# Organic acids and polar metabolites in blood plasma of human intensive care unit patients without septic shock (HILIC, negative mode)

Plasma from adults admitted to an intensive care unit for reasons other than septic shock was extracted with methanol. Anionic metabolites were then measured by hydrophilic interaction chromatography with negative-mode mass spectrometry. These patients were the reference group in a study of bloodstream infection.

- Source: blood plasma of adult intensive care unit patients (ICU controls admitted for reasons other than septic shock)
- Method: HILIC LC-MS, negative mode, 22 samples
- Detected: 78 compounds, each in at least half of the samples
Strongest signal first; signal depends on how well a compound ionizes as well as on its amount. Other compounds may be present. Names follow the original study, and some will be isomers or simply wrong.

Lactic acid; 3-Methyl-2-oxovaleric acid or 4-Methyl-2-oxovaleric acid; Succinic acid; Inositol; Theophylline: detected in 17 of 22; Erythronic acid or Threonic acid; Uracil; 2-Oxoisovaleric acid; Fumaric acid or Maleic acid; Suberic acid; 2-Hydroxyglutaric acid; Aconitic acid; Valeric acid or Methylbutyric acid or Isovaleric acid; Malondialdehyde; Butyric acid; Propionic acid; Hexose; Uric acid; Pseudouridine; Glucuronic acid; Uridine; Phenyllactic acid; Citric acid or Isocitric acid; Sorbitol; 4-Hydroxybenzaldehyde: detected in 16 of 22; Hydroxybutyric acid or Hydroxyisobutyric acid.
Salicyluric acid: detected in 16 of 22; Adonitol or Arabitol; Sebacic acid; 2-Hydroxy-3-methylbutyric acid or Hydroxyisovaleric acid; Glycodeoxycholic acid or Glycochenodeoxycholic acid: detected in 21 of 22; Kynurenine: detected in 16 of 22; Malonic acid; Indoxyl sulfate; Hypoxanthine; Malic acid; Glycerol 3-phosphate: detected in 20 of 22; Glutamic acid; Hippuric acid; Sucrose or Lactose or Trehalose; Pantothenic acid; Bilirubin: detected in 18 of 22; N-Acetylcarnosine: detected in 16 of 22; Glycocholic acid; Xanthine; Hexose phosphate: detected in 14 of 22; 2-Aminobutyric acid; Guanosine: detected in 13 of 22; Adenine: detected in 11 of 22; 2-Hydroxy-3-methylvaleric acid or Hydroxyisocaproic acid; 3-Methyladipic acid or Pimelic acid; Taurodeoxycholic acid or Taurochenodeoxycholic acid: detected in 19 of 22.
CMPF; Inosine; Mesaconic acid or Itaconic acid; 3-Methylxanthine: detected in 19 of 22; 1-Methylhistidine; Thymine; Adipic acid or Methylglutaric acid; Aspartic acid; Quinic acid; 4-Pyridoxic acid; Glyceric acid; Homovanillic acid; 2-Oxoglutaric acid; Quinolinic acid; Chenodeoxycholic acid or Deoxycholic acid: detected in 18 of 22; Indolelactic acid; 1-Methyluric acid; Oxalic acid; 2-Aminoheptanoic acid; Indole-3-propionic acid: detected in 15 of 22; N-Acetylglutamic acid; 1-Methylxanthine: detected in 17 of 22; 2-Aminoadipic acid; 7-Methylxanthine: detected in 17 of 22; Gentisic acid: detected in 13 of 22; Cystathionine: detected in 13 of 22.

Lactate dominates, followed by branched-chain keto acids, succinate and inositol, which is typical of plasma from critically ill patients. Theophylline ranks high, probably reflecting caffeine intake or drug therapy. Several names are isomer groups that this method cannot tell apart.